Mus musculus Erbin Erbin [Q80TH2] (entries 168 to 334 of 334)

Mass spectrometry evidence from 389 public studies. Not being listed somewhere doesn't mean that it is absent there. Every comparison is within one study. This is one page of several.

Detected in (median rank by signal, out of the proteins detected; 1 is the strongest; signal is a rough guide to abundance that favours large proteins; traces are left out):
* right ventricle [#3100 of 4800 (2 studies, 3000 to 3300)]
* Paneth cells [#3100 of 4600 (1 study)]
* J774A.1 cells [#3500 of 5900 (1 study)]
* Ba/F3 cells [#3400 of 5300 (2 studies, 2800 to 4000)]
* pericytes [#3300 of 5000 (1 study)]
* brown adipose tissue [#3600 of 6000 (3 studies, 1600 to 3700)]
* neural retina [#3700 of 6200 (2 studies, 2800 to 4600)]
* pancreas [#4100 of 7400 (2 studies)]
* splenic red pulp macrophages [#3800 of 6400 (1 study)]
* spinal cord stem cell cultures [#3400 of 4900 (1 study)]
* left ventricle [#3300 of 4800 (3 studies, 2800 to 3300)]
* BV-2 cells [#4100 of 7100 (2 studies, 3700 to 4400)]
* neocortex [#3500 of 5100 (1 study)]
* bEnd.3 cells [#3500 of 5300 (2 studies, 3200 to 3800)]
* RAW264.7 cells [#3700 of 5700 (2 studies, 3100 to 4200)]
* immortalized bone marrow-derived macrophages [#3900 of 6300 (1 study)]
* cancer-associated fibroblasts [#3600 of 5500 (1 study)]
* right atrium [#3700 of 5500 (1 study)]
* cardiac outflow tract [#3900 of 6200 (1 study)]
* left atrium [#3700 of 5500 (1 study)]
* head [#3800 of 5800 (1 study)]
* hypothalamus [#4000 of 6200 (4 studies, 2600 to 4200)]
* cerebellum [#4100 of 6300 (4 studies, 2800 to 4100)]
* testis [#4700 of 8400 (3 studies, 4000 to 5300)]
* peritoneal macrophages [#4300 of 6800 (1 study)]
* small cell lung cancer cells [#4000 of 5700 (1 study)]
* primary neurons [#5300 of 9200 (1 study)]
* Hepa 1-6 cells [#4900 of 7800 (1 study)]

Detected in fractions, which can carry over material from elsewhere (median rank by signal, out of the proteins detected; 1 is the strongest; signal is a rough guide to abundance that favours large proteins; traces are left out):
* spleen, integral membranes [#300 of 2200 (1 study)]
* intestine, integral membranes [#300 of 1900 (1 study)]
* T-cell blasts, T-cell immunological synaptosomes [#410 of 3300 (1 study)]
* splenic dendritic cells, plasma membrane [#290 of 1400 (1 study)]
* brain, myelin [#260 of 1000 (1 study)]
* bone marrow-derived macrophages, phagosomes [#400 of 2100 (1 study)]
* E0771 LM2 cells, plasma membrane [#520 of 3300 (1 study)]
* spinal cord, insoluble fraction [#600 of 3800 (1 study)]
* lung, integral membranes [#500 of 2200 (1 study)]
* bone marrow, membranes [#1000 of 8500 (1 study)]
* iKras PDAC cells, RNA-bound proteins (OOPS interface) [#710 of 2600 (1 study)]
* brain, membranes [#1000 of 4300 (2 studies, 830 to 1200)]
* T-cell blasts, exosomes [#890 of 3100 (1 study)]
* dermal microvascular endothelial cells, extracellular vesicles [#930 of 3300 (1 study)]
* striatum, synaptosomes [#1700 of 7800 (1 study)]
* cerebral cortex, synaptoneurosomes [#1900 of 8600 (1 study)]
* lung, nuclear extract [#2100 of 7400 (1 study)]
* kidney, nuclear extract [#2100 of 7200 (1 study)]

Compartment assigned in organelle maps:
* plasma membrane [cortical neurons, E14TG2a cells]

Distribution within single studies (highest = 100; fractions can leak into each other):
* podocytes 100, mesangial cells 52, glomerular endothelial cells 40
* cultured microglia 100, BV-2 cells 54, microglia 16
* large intestine 100, lung 98, kidney 81, spleen 73, down to gonadal adipose tissue 45
* fractions of neural stem cells: nucleus 100, whole 78, cytosol 30
* fractions of 4T1 cells: small extracellular vesicles 100, blebbisomes 75, motile vesicles 46, large extracellular vesicles 41, down to 2800 g pellet 28

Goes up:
* LPS + IL-4 stimulation vs naive, in primary B cells from mouse lymph nodes, activated in culture: 1.7× (n=3)
* Fa2h knockout vs wild type, at 13 months of age, in myelin purified from brains of mice: 1.8× (n=3)
* C. rodentium-attached vs non-attached cells, wild-type infection at 6 dpi, in EpCAM+ colonic epithelial cells sorted from distal colon of C57BL/6 mice: 1.4× (n=3)
* C. rodentium-attached vs non-attached cells, CRM12 infection at 6 dpi, in EpCAM+ colonic epithelial cells sorted from distal colon of C57BL/6 mice: 1.4× (n=3)
* 96 h vs 0 h, in mouse embryonic stem cell-derived gastruloids: quantified only in 96 h (n=3)
* 120 h vs 0 h, in mouse embryonic stem cell-derived gastruloids: quantified only in 120 h (n=3)
* poly(I:C) (10 µg/ml, 24 h) vs untrained, in macrophages differentiated in culture from mouse Hoxb8 progenitors with M-CSF: 1.5× (n=4)
* IL-4 vs untreated, in cultured primary mouse mast cells: 1.6× (n=4)
* IL-4 and IL-33 vs untreated, in cultured primary mouse mast cells: 1.5× (n=4)
* valinomycin with oleic acid vs valinomycin alone, in mouse NIH-3T3 fibroblasts: quantified only in Valinomycin + oleic acid (n=3)

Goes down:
* TLR9 ligand added vs none, in wild-type B cells stimulated with anti-IgM and anti-CD40, in splenic CD23+ B cells from mice, purified and stimulated in vitro: 1.5× (n=4)
* TLR9 ligand added vs none, in Rock1 knockout B cells stimulated with anti-IgM and anti-CD40, in splenic CD23+ B cells from mice, purified and stimulated in vitro: 1.4× (n=4)
* anti-IgM + anti-CD40 + IL-4 (40 h) vs naive, in B cells purified from lymph nodes of adult C57BL/6 mice: 1.7× (n=3)
* FOXO inhibitor vs none, both under mTOR inhibitor for 5 days, in single pre-implantation mouse embryos: 1.6× (n=4)
* NMDA-induced chemical LTD vs untreated, in primary cortical neurons cultured from E16.5 C57BL/6 mouse embryos: 1.4× (n=4)
* CYLD-deficient vs wild-type, day 4 of reprogramming, in mouse embryonic fibroblasts and early iPSC colonies during reprogramming with Yamanaka factors: 1.6× (n=3)
* day 3 vs day 0 of reprogramming, wild-type, in mouse embryonic fibroblasts and early iPSC colonies during reprogramming with Yamanaka factors: 2× (n=3)
* day 3 vs day 0 of reprogramming, CYLD-deficient, in mouse embryonic fibroblasts and early iPSC colonies during reprogramming with Yamanaka factors: 2.7× (n=3)
* Kras G12D induction (doxycycline 24 h) vs uninduced, in RNA-crosslinked protein interface fraction (OOPS) of mouse iKras pancreatic ductal adenocarcinoma cells: 1.6× (n=6)
* LPS (24 h) vs untreated, in immortalized mouse macrophages (wild type): 1.6× (n=3)
* LPS (24 h) vs untreated, in MARCKS knockout cells, in immortalized mouse macrophages with CRISPR MARCKS knockout: 1.6× (n=3)
* 30% caloric restriction vs ad libitum feeding, both with vehicle, in kidney of adult male C57Bl6 mice: quantified only in ad libitum (n=5)
* low arginine vs normal arginine medium, both with GCN2iB, in mouse MBEC4 brain microvascular endothelial cells: 1.6× (n=3)
* APP NL-G-F knock-in vs wild type, 12 months old, in CD11b-positive microglia isolated from cerebrum of mice: 1.9× (n=3)
* 24 h 2D culture of primary hepatocytes vs whole liver, in primary hepatocytes isolated from liver of adult male C57BL/6NTac mice and 2D-cultured vs liver of adult male C57BL/6NTac mice: 1.6× (n=8)

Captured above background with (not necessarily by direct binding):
* astrocyte TurboID pull-down vs tdTomato control pull-down, both PBS-injected, in streptavidin pull-downs of biotinylated proteins from cortex of adult mice with astrocyte-specific AAV expression: 3.7× (n=3)
* astrocyte TurboID pull-down vs tdTomato control pull-down, both LPS-injected, in streptavidin pull-downs of biotinylated proteins from cortex of adult mice with astrocyte-specific AAV expression: 12× (n=3)
* astrocyte TurboID endfoot pull-down vs tdTomato control pull-down, both LPS-injected, in streptavidin pull-downs of biotinylated proteins from isolated cortical blood vessels of adult mice with astrocyte-specific AAV expression: quantified only in TurboID LPS (n=3)
* PSD95 turboID vs cytosolic turboID, in streptavidin pull-downs of biotinylated proteins from mouse cortical neurons: 4.3× (n=2)
* Homer1 turboID vs cytosolic turboID, in streptavidin pull-downs of biotinylated proteins from mouse cortical neurons: 2.3× (n=2)
* PSD95 BioID pull-down vs luciferase BioID control, in BioID streptavidin pull-downs from cultured mouse cortical neurons: 2.1× (n=3)
* cilia-targeted BioID2 vs BioID2 alone, both wild type, in streptavidin pull-downs from biotin-labelled mouse IMCD3 cells: 3.9× (n=6, technical repeats)
* hydroxylamine-treated vs no-hydroxylamine control, untreated cells, in acyl-biotin exchange pull-downs from immortalized mouse bone marrow-derived macrophages: quantified only in untreated HA+ (n=3)
* hydroxylamine-treated vs no-hydroxylamine control, LPS-stimulated cells, in acyl-biotin exchange pull-downs from immortalized mouse bone marrow-derived macrophages: 19× (n=3)
* BirA*-GIT1 proximity labelling vs BirA* alone, in streptavidin pull-downs of biotinylated proteins from mouse im-PSC-C2 pancreatic fibroblasts: 2.8× (n=3)
* BirA*-LPP proximity labelling vs BirA* alone, in streptavidin pull-downs of biotinylated proteins from mouse im-PSC-C2 pancreatic fibroblasts: 14× (n=3)
* BirA*-PINCH proximity labelling vs BirA* control, in streptavidin pull-downs of biotinylated proteins from mouse im-PSC-C2 pancreatic fibroblasts: quantified only in PINCH bait (n=3)
* BirA*-β-Pix proximity labelling vs BirA* control, in streptavidin pull-downs of biotinylated proteins from mouse im-PSC-C2 pancreatic fibroblasts: quantified only in β-Pix bait (n=3); this study has 3 more such comparisons
* PROX1 pull-down vs IgG control, with benzonase, in benzonase-treated chromatin immunoprecipitates from formaldehyde-crosslinked liver of C57BL/6N mice: 8.7× (n=4)
* PROX1 pull-down vs IgG control, in chromatin immunoprecipitates from formaldehyde-crosslinked liver of C57BL/6N mice: quantified only in PROX1 (n=4)
* CLOCK pull-down vs control IgG, in anti-BMAL1, anti-CLOCK and control IgG chromatin pull-downs from crosslinked nuclear extracts of liver of adult C57BL/6N mice: quantified only in Liver CLOCK (n=4)
* BMAL1 pull-down vs IgG control, ZT7, in chromatin immunoprecipitates from formaldehyde-crosslinked lung of C57BL/6N mice: quantified only in BMAL1 ZT7 (n=3)
* HOXA5 pull-down vs IgG control, in chromatin immunoprecipitates from formaldehyde-crosslinked lung of C57BL/6N mice: quantified only in HOXA5 (n=4)
* CLOCK pull-down vs control IgG, in anti-BMAL1, anti-CLOCK and control IgG chromatin pull-downs from crosslinked nuclear extracts of lung of adult C57BL/6N mice: quantified only in Lung CLOCK (n=4)
* PSD-targeted TurboID vs cytoplasmic TurboID, in streptavidin pull-downs from somatosensory cortex of Tlx3-Cre mice (layer 5 IT neurons): 5.5× (n=3)
* Hic-5-BirA* pull-down vs BirA* empty vector pull-down, in streptavidin pull-downs of nuclear fractions from mouse squamous cell carcinoma cells expressing FAK: quantified only in Hic-5-BirA* (n=3)

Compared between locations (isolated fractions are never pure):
* MoVes vs small EVs, in extracellular vesicles from mouse 4T1 breast cancer cells: 2× lower (n=3)
* brain capillary fraction vs whole brain lysate, in Mus musculus: 2.9× higher (n=4)
* isolated brain endothelial cells vs full brain tissue, in Mus musculus: 2.2× higher (n=4)
* cerebellum vs hippocampus, males, in Mus musculus synaptic membranes: 2.5× lower (n=4)
* distal vs proximal colon epithelium, in Mus musculus: 1.7× lower (n=4)
* kidney vs brain, in Mus musculus: 1.5× higher (n=2)
* kidney vs liver, ZT4, in Mus musculus nuclear extract: 2× higher (n=3)
* kidney vs liver, ZT7, in Mus musculus nuclear extract: 1.8× higher (n=3)
* lung vs liver, ZT7, in Mus musculus nuclear extract: 1.9× higher (n=3)
* lung vs liver, ZT10, in Mus musculus nuclear extract: 3.3× higher (n=3)
* nucleus vs cytosol, in mouse neural stem cells: 3× higher (n=4)
* podocytes vs endothelial cells, in Mus musculus: 2.4× higher (n=5)
* preCFU-E vs preMegE, both wild type, in Mus musculus: 1.8× lower (n=3)
* epithelial cell-enriched fraction vs whole jejunum tissue, in Mus musculus: 2× higher (n=9)
* TIS vs parental cell lysate, in Mus musculus T-cell blasts: 19× higher (n=3)
* exosomes vs parental cell lysate, in Mus musculus T-cell blasts: 9.1× higher (n=3)
* TIS vs parental cell lysate, in Mus musculus T-cell blasts: 13× higher (n=3)
* exosomes vs parental cell lysate, in Mus musculus T-cell blasts: 9× higher (n=3)

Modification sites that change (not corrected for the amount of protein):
* S1013 phosphorylation (Q80TH2): BVD-523 vs no inhibitor, Erk1 R84S, day 3, in mouse NIH3T3 cell clones stably expressing human Erk1: 3.8× lower (n=3)
* S1013 phosphorylation (Q80TH2): norepinephrine (30 min) vs untreated, in isolated pancreatic islets of mice: 1.7× lower (n=3)
* S1120 phosphorylation (Q80TH2): Fgfr2 lacking exon 18 overexpression vs GFP, in mouse NMuMG mammary epithelial cells stably expressing the indicated construct: 2.2× lower (n=4)
* S1120 phosphorylation (Q80TH2): Fgfr2 lacking exon 18 vs full-length Fgfr2, in mouse NMuMG mammary epithelial cells stably expressing the indicated construct: 1.9× lower (n=4)
* S1125 phosphorylation (Q80TH2): insulin (100 nM, 10 min) vs no insulin, in control cells, in mouse 3T3-L1 adipocytes differentiated in culture: 2× higher (n=6)
* S1125 phosphorylation (Q80TH2): insulin (100 nM, 10 min) vs no insulin, in antimycin A-treated cells, in mouse 3T3-L1 adipocytes differentiated in culture: 2× higher (n=4)
* S1125 phosphorylation (Q80TH2): dexamethasone vs untreated, both unstimulated, in mouse 3T3-L1 adipocytes differentiated in culture: 2.2× higher (n=4)
* S1125 phosphorylation (Q80TH2): full-length Fgfr2 overexpression vs GFP, in mouse NMuMG mammary epithelial cells stably expressing the indicated construct: 1.6× higher (n=4)
* S1150 phosphorylation (Q80TH2): insulin stimulation vs no insulin, both untreated, in 3T3-L1 adipocytes differentiated in culture from fibroblasts: 1.9× higher (n=4)
* S1171 phosphorylation (Q80TH2): insulin stimulation vs no insulin, both untreated, in 3T3-L1 adipocytes differentiated in culture from fibroblasts: 1.9× higher (n=4)
* S1171 phosphorylation (Q80TH2): insulin (100 nM, 10 min) vs no insulin, in control cells, in mouse 3T3-L1 adipocytes differentiated in culture: 3.9× higher (n=6)
* S1171 phosphorylation (Q80TH2): insulin (100 nM, 10 min) vs no insulin, in dexamethasone-treated cells, in mouse 3T3-L1 adipocytes differentiated in culture: 3.7× higher (n=4)
* S1171 phosphorylation (Q80TH2): insulin (100 nM, 10 min) vs no insulin, in TNF-treated cells, in mouse 3T3-L1 adipocytes differentiated in culture: 2.3× higher (n=4)
* S1171 phosphorylation (Q80TH2): insulin (100 nM, 10 min) vs no insulin, in MPQ-treated cells, in mouse 3T3-L1 adipocytes differentiated in culture: 3.4× higher (n=4); this study has 4 more such comparisons
* S1171 phosphorylation (Q80TH2): Fgfr2 lacking exon 18 vs full-length Fgfr2, in mouse NMuMG mammary epithelial cells stably expressing the indicated construct: 1.8× lower (n=4)
* S1276 phosphorylation (Q80TH2): TNF vs untreated, both insulin-stimulated, in mouse 3T3-L1 adipocytes differentiated in culture: 1.6× higher (n=4)
* S1276 phosphorylation (Q80TH2): TNF vs untreated, both unstimulated, in mouse 3T3-L1 adipocytes differentiated in culture: 1.9× higher (n=4)
* S1276 phosphorylation (Q80TH2): Fgfr2 lacking exon 18 overexpression vs GFP, in mouse NMuMG mammary epithelial cells stably expressing the indicated construct: 1.8× lower (n=4)
* S1276 phosphorylation (Q80TH2): Fgfr2 lacking exon 18 vs full-length Fgfr2, in mouse NMuMG mammary epithelial cells stably expressing the indicated construct: 1.9× lower (n=4)
* S440 phosphorylation (Q80TH2): human ULK1 re-expression vs vector control, both starved in HBSS, in ULK1/ULK2 double knockout mouse embryonic fibroblasts: 3.9× higher (n=5)
* S440 phosphorylation (Q80TH2): Fgfr2 lacking exon 18 overexpression vs GFP, in mouse NMuMG mammary epithelial cells stably expressing the indicated construct: 1.7× lower (n=4)
* S595 phosphorylation (Q80TH2): chronic insulin vs untreated, both insulin-stimulated, in mouse 3T3-L1 adipocytes differentiated in culture: 1.6× higher (n=4)
* S599 phosphorylation (Q80TH2): TNF vs untreated, both insulin-stimulated, in mouse 3T3-L1 adipocytes differentiated in culture: 1.5× higher (n=4)
* S600 phosphorylation (Q80TH2): TNF vs untreated, both insulin-stimulated, in mouse 3T3-L1 adipocytes differentiated in culture: 1.6× higher (n=4)
* S639 phosphorylation (Q80TH2): chronic insulin vs untreated, both insulin-stimulated, in mouse 3T3-L1 adipocytes differentiated in culture: 1.8× higher (n=4)
* S639 phosphorylation (Q80TH2): Ybx1 shRNA knockdown vs non-targeting shRNA, in mouse Ba/F3 pro-B cells expressing JAK2 V617F: quantified only in Ybx1 knockdown (n=4)
* S840 phosphorylation (Q80TH2): dexamethasone vs untreated, both insulin-stimulated, in mouse 3T3-L1 adipocytes differentiated in culture: 2.2× higher (n=4)
* S840 phosphorylation (Q80TH2): dexamethasone vs untreated, both unstimulated, in mouse 3T3-L1 adipocytes differentiated in culture: 2.2× higher (n=4)
* S840 phosphorylation (Q80TH2): TNF vs untreated, both unstimulated, in mouse 3T3-L1 adipocytes differentiated in culture: 1.9× higher (n=4)
* S849 phosphorylation (Q80TH2): TNF vs untreated, both insulin-stimulated, in mouse 3T3-L1 adipocytes differentiated in culture: 1.7× higher (n=4)
* S849 phosphorylation (Q80TH2): EPO vs untreated, wild-type JAK2, in mouse Ba/F3 pro-B cells expressing JAK2: 2.3× lower (n=4)
* S849 phosphorylation (Q80TH2): ruxolitinib and EPO vs EPO alone, wild-type JAK2, in mouse Ba/F3 pro-B cells expressing JAK2: 2.1× higher (n=4)
* S849 phosphorylation (Q80TH2): quizartinib (24 h) vs untreated, in mouse Ba/F3 cells expressing FLT3-ITD with the insertion in the juxtamembrane domain: 3.5× higher (n=4)
* S849 phosphorylation (Q80TH2): 72 h of epiblast-like cell induction vs untreated, in mouse embryonic stem cells (E14TG2a) differentiated towards epiblast-like cells: quantified only in 0 min (n=4)
* S849 phosphorylation (Q80TH2): Fgfr2 lacking exon 18 overexpression vs GFP, in mouse NMuMG mammary epithelial cells stably expressing the indicated construct: 1.7× lower (n=4)
* S849 phosphorylation (Q80TH2): Fgfr2 lacking exon 18 vs full-length Fgfr2, in mouse NMuMG mammary epithelial cells stably expressing the indicated construct: 1.9× lower (n=4)
* S849 phosphorylation (Q80TH2): Fgfr2 lacking exon 18 fused to Bicc1 vs full-length Fgfr2 fused to Bicc1, in mouse NMuMG mammary epithelial cells stably expressing the indicated construct: 1.6× lower (n=3)
* S854 phosphorylation (Q80TH2): TNF vs untreated, both insulin-stimulated, in mouse 3T3-L1 adipocytes differentiated in culture: 2.8× higher (n=4)
* S854 phosphorylation (Q80TH2): TNF vs untreated, both unstimulated, in mouse 3T3-L1 adipocytes differentiated in culture: 2.1× higher (n=4)
* S854 phosphorylation (Q80TH2): EPO vs untreated, wild-type JAK2, in mouse Ba/F3 pro-B cells expressing JAK2: quantified only in WT untreated (n=4)
* S854 phosphorylation (Q80TH2): Fgfr2 lacking exon 18 overexpression vs GFP, in mouse NMuMG mammary epithelial cells stably expressing the indicated construct: 1.6× lower (n=4)
* S869 phosphorylation (Q80TH2): dexamethasone vs untreated, both insulin-stimulated, in mouse 3T3-L1 adipocytes differentiated in culture: 2× higher (n=4)
* S869 phosphorylation (Q80TH2): dexamethasone vs untreated, both unstimulated, in mouse 3T3-L1 adipocytes differentiated in culture: 1.9× higher (n=4)
* S869 phosphorylation (Q80TH2): Fgfr2 lacking exon 18 overexpression vs GFP, in mouse NMuMG mammary epithelial cells stably expressing the indicated construct: 1.7× lower (n=4)
* S912 phosphorylation (Q80TH2): wild-type ULK1 vs kinase-dead ULK1, in mouse embryonic fibroblast lysate immobilized on beads, on-bead in vitro kinase assay: 7.2× lower (n=3)
* S928 phosphorylation (Q80TH2): Fgfr2 lacking exon 18 vs full-length Fgfr2, in mouse NMuMG mammary epithelial cells stably expressing the indicated construct: quantified only in Fgfr2-FL (n=4)
* T485 phosphorylation (Q80TH2): long-acting glucagon analogue vs vehicle, chow diet, in liver of mice: 1.6× lower (n=4)
* T485 phosphorylation (Q80TH2): Fgfr2 lacking exon 18 vs full-length Fgfr2, in mouse NMuMG mammary epithelial cells stably expressing the indicated construct: 1.7× lower (n=4)
* Y1283 phosphorylation (Q80TH2): full-length Fgfr2 overexpression vs GFP, in mouse NMuMG mammary epithelial cells stably expressing the indicated construct: quantified only in Fgfr2-FL (n=4)
* Y1283 phosphorylation (Q80TH2): Fgfr2 lacking exon 18 overexpression vs GFP, in mouse NMuMG mammary epithelial cells stably expressing the indicated construct: quantified only in Fgfr2-dE18 (n=4)
* Y1371 phosphotyrosine (Q80TH2): Fgfr2 lacking exon 18 vs full-length Fgfr2, in mouse NMuMG mammary epithelial cells stably expressing the indicated construct: 4.7× higher (n=3)